## Transcription factor CP2 (TFCP2) in Sus scrofa [M3V851]

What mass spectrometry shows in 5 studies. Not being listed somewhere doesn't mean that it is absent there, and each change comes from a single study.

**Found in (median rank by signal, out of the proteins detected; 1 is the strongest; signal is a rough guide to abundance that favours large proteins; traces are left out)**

* pancreatic ductal organoids [rank 3000 of 8300 (1 study)]
* cerebral cortex [rank 2800 of 4600 (1 study)]
* pancreas [rank 3700 of 6500 (2 studies, 3200 to 4200)]
* lung [rank 3900 of 6100 (1 study)]